apoba – Apolipoprotein B-100, Danio rerio

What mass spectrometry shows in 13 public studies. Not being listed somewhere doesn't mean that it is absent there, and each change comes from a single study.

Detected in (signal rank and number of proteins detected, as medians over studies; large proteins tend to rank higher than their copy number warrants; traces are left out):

  sperm — #63 of 4700 (1 study)
  gastrointestinal tract — #120 of 1700 (1 study)
  larva — #240 of 3700 (2 studies, 29 to 460)
  embryo — #200 of 1500 (3 studies, 190 to 290)
  atrium — #380 of 5300 (1 study)
  larval trunk — #510 of 5700 (1 study)
  heart — #290 of 1200 (1 study)
  ventricle — #650 of 5000 (1 study)
  gut — #290 of 480 (1 study)
  eye — #1200 of 2700 (1 study)
  liver — #2000 of 5200 (1 study)

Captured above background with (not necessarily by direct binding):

  AHA-labeled (4 mM, 48 h) vs unlabeled control — BONCAT (DBCO-agarose click) pull-downs from whole zebrafish larvae — 12× (n=3)